**Rattus norvegicus Cthrc1, Collagen triple helix repeat-containing protein 1**

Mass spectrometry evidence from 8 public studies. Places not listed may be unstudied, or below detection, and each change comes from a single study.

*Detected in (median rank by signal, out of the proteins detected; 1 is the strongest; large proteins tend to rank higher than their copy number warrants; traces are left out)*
  urine; no. 910 of 1900 (1 study)
  cardiac fibroblasts; no. 1900 of 2800 (1 study)
  neurointermediate lobe of pituitary; no. 4500 of 7000 (1 study)
  bone marrow mesenchymal stromal cells; no. 4700 of 7300 (1 study)
  heart primordium; no. 5000 of 7200 (1 study)

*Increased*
  lung tissue of rats; 24 h after oleic acid vs before treatment: 3.7-fold (n=3)
  neonatal rat ventricular myocytes in culture; Tbx18 transduction vs GFP transduction: 2.1-fold (n=5)

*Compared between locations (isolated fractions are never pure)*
  Rattus norvegicus; cardiac fibroblasts vs cardiomyocytes: 3.5-fold higher (n=3)
  femoral bone tissue of rats; defect callus with scaffold vs contralateral bone, non-diabetic rats, 21 days: 1.6-fold lower (n=4)